**Plasma metabolites of uninfected female WSB/EiJ mice [1-312 of 624]**

WSB/EiJ is a wild-derived inbred strain of Mus musculus domesticus, which in this study reaches peak malaria severity later than the other strains. Uninfected females that received a vehicle injection were sampled over a longer period as controls. Their plasma was collected by cardiac puncture and profiled by untargeted GC/LC-MS.

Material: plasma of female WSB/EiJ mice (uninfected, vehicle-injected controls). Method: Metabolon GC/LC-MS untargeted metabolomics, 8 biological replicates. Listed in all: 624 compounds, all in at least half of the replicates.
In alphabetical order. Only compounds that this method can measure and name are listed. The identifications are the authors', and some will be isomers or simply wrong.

1,2,3-Benzenetriol sulfate; 1,5-Anhydroglucitol; 1-Carboxyethylisoleucine; 1-Carboxyethylleucine; 1-Carboxyethylphenylalanine; 1-Carboxyethyltyrosine; 1-Carboxyethylvaline; 1-Methyl-4-imidazoleacetic acid.
1-Methyl-5-imidazoleacetic acid; 1-Methyladenosine; 1-Methylhistamine; 1-Methylhistidine; 1-Methylinosine; 1-Methylnicotinamide; 1-Pyrroline-5-carboxylic acid; 1-Ribosylimidazoleacetic acid (tentative).
12,13-DiHOME; 12-HEPE; 12-HETE; 12-HHTrE; 13-HODE or 9-HODE; 14-HDoHE or 17-HDoHE; 16-Hydroxypalmitic acid; 18-Methylnonadecanoic acid.
2'-Deoxycytidine; 2'-Deoxyuridine; 2'-O-Methylcytidine; 2'-O-Methyluridine; 2,3-Dihydroxy-5-methylthio-4-pentenoic acid (tentative); 2,3-Dihydroxyisovaleric acid; 2,6-Dihydroxybenzoic acid; 2,8-Quinolinediol sulfate.
2-(4-Hydroxyphenyl)propionic acid; 2-Aminoadipic acid; 2-Aminoheptanoic acid; 2-Aminooctanoic acid; 2-Aminophenol sulfate; 2-Butenoylglycine; 2-Hydroxy-3-methylvaleric acid; 2-Hydroxyadipic acid.
2-Hydroxybutyric acid or 2-Hydroxyisobutyric acid; 2-Hydroxydecanoic acid; 2-Hydroxyglutaric acid; 2-Hydroxyisocaproic acid; 2-Hydroxyisovaleric acid; 2-Hydroxylauric acid; 2-Hydroxyoctanoic acid; 2-Hydroxypalmitic acid.
2-Hydroxyphenylacetic acid; 2-Hydroxystearic acid; 2-Isopropylmalic acid; 2-Methylbutyrylglycine; 2-Oxindole-3-acetic acid; 2-Oxoadipic acid; 2-Oxoarginine (tentative); 2-Oxoglutaric acid.
2S,3R-Dihydroxybutyric acid; 3,4-Dihydroxybutyric acid; 3-(3-Hydroxyphenyl)propionic acid; 3-(3-Hydroxyphenyl)propionic acid sulfate; 3-(4-Hydroxyphenyl)lactic acid; 3-(4-Hydroxyphenyl)propionic acid; 3-Hydroxy-2-ethylpropionic acid; 3-Hydroxy-3-methylglutaric acid.
3-Hydroxyadipic acid (tentative); 3-Hydroxybutyric acid; 3-Hydroxydecanoic acid; 3-Hydroxydodecanoic acid; 3-Hydroxyhexadecanoic acid; 3-Hydroxyhexanoic acid; 3-Hydroxyisovaleric acid; 3-Hydroxyoctanoic acid.
3-Hydroxyoleic acid (tentative); 3-Hydroxypropylmercapturic acid; 3-Hydroxysebacic acid; 3-Hydroxystearic acid; 3-Hydroxytetradecanoic acid; 3-Methoxytyrosine; 3-Methyl-2-oxobutanoic acid; 3-Methyl-2-oxopentanoic acid.
3-Methylcrotonylglycine; 3-Methylglutaconic acid; 3-Methylhistidine; 3-Phosphoglyceric acid; 3-Ureidoisobutyric acid; 4-Acetamidobutanoic acid; 4-Guanidinobutanoic acid; 4-Hydroxybutyric acid.
4-Hydroxycinnamic acid; 4-Hydroxycinnamic acid sulfate; 4-Hydroxyhippuric acid; 4-Hydroxyphenylacetic acid; 4-Hydroxyphenylacetic acid sulfate; 4-Hydroxyphenylpyruvic acid; 4-Methyl-2-oxopentanoic acid; 4-Methylcatechol sulfate.
4-Pyridoxic acid; 4-Vinylphenol sulfate; 5'-Methylthioadenosine; 5,6-Dihydrouracil; 5,6-Dihydrouridine; 5-Hydroxyhexanoic acid; 5-Hydroxyindoleacetic acid; 5-Methyl-2'-deoxycytidine.
5-Methylcytidine; 5-Methyluridine; 6-Hydroxyindole sulfate; 7-Methylguanine; 7alpha-Hydroxy-3-oxo-4-cholestenoic acid; 9,10-DiHOME; Adenine; Adenosine.
Adipic acid; ADMA or SDMA; ADP-ribose; Alanine; Allantoin; alpha-Ketoglutaramate (tentative); alpha-Tocopherol; AMP.
Anserine; Arabinose; Arabitol or Xylitol; Arabonic acid or Xylonic acid; Arachidonic acid; Arginine; Asparagine; Aspartic acid.
Azelaic acid; Benzoic acid; beta-Sitosterol; Betaine; Bilirubin (tentative); Biliverdin; Biopterin; Butyrylglycine.
C-Glycosyltryptophan; Caffeic acid sulfate; cAMP; Campesterol; CAR 10:0; CAR 10:1; CAR 12:0; CAR 12:1.
CAR 14:0; CAR 14:1 (tentative); CAR 15:0 (tentative); CAR 16:0; CAR 16:0;OH; CAR 16:1 (tentative); CAR 17:0 (tentative); CAR 18:0.
CAR 18:0;DC (tentative); CAR 18:1; CAR 18:1;DC (tentative); CAR 18:1;OH; CAR 18:2 (tentative); CAR 18:3 (tentative); CAR 20:0 (tentative); CAR 20:1 (tentative).
CAR 20:2 (tentative); CAR 20:3 (tentative); CAR 20:4; CAR 22:0 (tentative); CAR 22:1 (tentative); CAR 24:0 (tentative); CAR 24:1 (tentative); CAR 2:0.
CAR 3:0; CAR 3:0;DC; CAR 4:0; CAR 4:0;OH; CAR 5:0; CAR 5:0;DC; CAR 6:0; CAR 6:0;DC.
CAR 6:0;OH; CAR 8:0; Carboxyethyl-GABA; Carnitine; Carnosine; Carotene diol; Catechol sulfate; Cer 17:1;O2/16:0 (tentative).
Cer 18:0;O2/16:0; Cer 18:1;O2/16:0; Cer 18:1;O2/18:0 (tentative); Cer 18:1;O2/24:2 (tentative); Cer 18:2;O2/22:0 (tentative); Cer 38:1;O2 (tentative); Cer 40:2;O2 (tentative); Cholest-4-en-3-one.
Cholesterol; Choline; Citric acid; Citrulline; CMPF (tentative); Corticosterone; Creatine; Creatinine.
Cysteine; Cysteine-glutathione disulfide; Cystine; Cytidine; Cytosine; Daidzein sulfate; Deoxycarnitine; Deoxycholic acid.
DG 14:0_18:1 or DG 16:0_16:1 (tentative); DG 16:0_18:1 (tentative); DG 16:0_18:2 (tentative); DG 16:0_18:3 (tentative); DG 16:0_20:4 (tentative); DG 16:1_18:2 (tentative); DG 16:1_18:2 or DG 16:0_18:3 (tentative); DG 16:1_20:4 (tentative).
DG 18:0/20:4 (tentative); DG 18:0_18:2 (tentative); DG 18:1_18:1 (tentative); DG 18:1_18:2; DG 18:1_20:4 (tentative); DG 18:2_18:2 (tentative); DG 18:2_18:3 (tentative); DG 18:2_20:4 (tentative).
DG 18:2_22:6 (tentative); DHA; Dihydrobiopterin; Dihydrocaffeic acid sulfate; Dihydroorotic acid; Dimethyl sulfone; Dimethylglycine; Docosanedioic acid.
Dodecanedioic acid; Ectoine; Eicosanedioic acid; EPA; Ergothioneine; Erythronic acid (tentative); Ethylmalonic acid; FA 10:0.
FA 10:1 (tentative); FA 11:1; FA 12:0; FA 12:1; FA 12:2 (tentative); FA 14:1; FA 14:2 (tentative); FA 16:1;DC (tentative).
FA 16:2; FA 17:0; FA 17:1; FA 18:3; FA 19:0; FA 19:1; FA 20:0; FA 20:1.
FA 20:2; FA 20:3; FA 22:1; FA 22:2; FA 22:3; FA 22:4; FA 22:5; FA 24:6.
FA 6:0; FA 7:1;DC (tentative); FA 8:0; FAD; Ferulic acid 4-sulfate; Fumaric acid; Galactonic acid; gamma-Glutamyl-epsilon-lysine.
gamma-Glutamylcitrulline (tentative); gamma-Glutamylglutamic acid; gamma-Glutamylglutamine; gamma-Glutamylglycine; gamma-Glutamylisoleucine (tentative); gamma-Glutamylleucine; gamma-Glutamyllysine; gamma-Glutamylmethionine.
gamma-Glutamylphenylalanine; gamma-Glutamylthreonine; gamma-Glutamyltryptophan; gamma-Glutamyltyrosine; gamma-Glutamylvaline; gamma-Tocopherol or beta-Tocopherol; Genistein glucuronide (tentative); Genistein sulfate (tentative).
Gentisic acid; Gluconic acid; Glucose; Glucuronic acid; Glutamic acid; Glutamine; Glutaric acid; Glutathione disulfide.
Glyceric acid; Glycerol; Glycerol 3-phosphate; Glycerophosphocholine; Glycerophosphoethanolamine; Glycerophosphoglycerol; Glycine; Glycitein sulfate.
Glycolic acid; Guanidoacetic acid; Gulonic acid (tentative); Heme; Hercynine (tentative); Hexadecanedioic acid; Hexanoylglycine; HexCer 18:1;O2/16:0.

Free genistein and daidzein are not in the list, although their sulfate or glucuronide conjugates are. Itaconic acid and taurine-conjugated bile acids including taurocholic acid are present.